Triticum aestivum CFC21_024119, Peroxidase

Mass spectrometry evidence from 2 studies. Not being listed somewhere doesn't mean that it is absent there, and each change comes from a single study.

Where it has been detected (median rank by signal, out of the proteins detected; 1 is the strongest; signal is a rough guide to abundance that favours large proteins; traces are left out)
wheat flour — rank 69 of 1900 (1 study)
sourdough (microbial community with Triticum aestivum) — rank 85 of 2500 (1 study)
sourdough bread (microbial community with Triticum aestivum) — rank 82 of 1800 (1 study)
yeast bread (Triticum aestivum with Saccharomyces cerevisiae) — rank 79 of 1400 (1 study)

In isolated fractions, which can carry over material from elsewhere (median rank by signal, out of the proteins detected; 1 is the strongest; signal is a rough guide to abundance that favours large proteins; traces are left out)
grain, chloroform-methanol extract — rank 14 of 81 (1 study)